**Centrobin co-immunoprecipitation from nocodazole-treated human iPSC-derived neural stem cells**

Neural stem cells derived from human induced pluripotent stem cells were treated on day 15 with 3.3 µM nocodazole to depolymerize microtubules. Endogenous centrobin, a daughter-centriole protein involved in centriole duplication, was immunoprecipitated and compared with beads processed without antibody from equally treated cells.

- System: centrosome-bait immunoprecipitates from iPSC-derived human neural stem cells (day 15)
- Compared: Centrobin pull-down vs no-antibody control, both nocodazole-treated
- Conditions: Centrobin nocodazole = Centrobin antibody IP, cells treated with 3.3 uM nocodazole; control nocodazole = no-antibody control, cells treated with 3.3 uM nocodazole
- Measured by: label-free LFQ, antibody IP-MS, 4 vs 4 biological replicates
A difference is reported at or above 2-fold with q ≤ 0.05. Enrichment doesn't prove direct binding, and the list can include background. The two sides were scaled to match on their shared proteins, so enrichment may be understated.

Of 100 proteins tested, 4 were enriched.

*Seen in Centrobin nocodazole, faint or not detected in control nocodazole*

| gene | description | replicates detected |
| --- | --- | --- |
| CNTROB | Centrobin | 4/4 |
| ARGLU1 | Arginine and glutamate-rich protein 1 | 4/4 |
| CAD | Multifunctional protein CAD | 4/4 |
| PSAP | Prosaposin | 4/4 |

Few proteins besides centrobin passed the strict enrichment threshold, among them CAD, ARGLU1 and prosaposin.